== PA 35:1 ==

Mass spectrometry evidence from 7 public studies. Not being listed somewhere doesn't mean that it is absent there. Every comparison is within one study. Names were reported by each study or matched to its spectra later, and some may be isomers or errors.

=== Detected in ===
- sciatic nerve (Mus musculus) — 2 studies
- kidney (Mus musculus) — 2 studies
- Huh-7 Lok cells (Homo sapiens) — 1 study
- skeletal muscle (Homo sapiens) — 1 study
- muscle (Homo sapiens) — 1 study
- retina (Mus musculus) — 1 study
- blood plasma (Mus musculus) — 1 study
- supraspinatus muscle (Rattus norvegicus) — 1 study
- blood serum (Rattus norvegicus) — 1 study

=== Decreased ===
- retina of mice; db/db diabetic vs db/m control: 2.3-fold (n=10)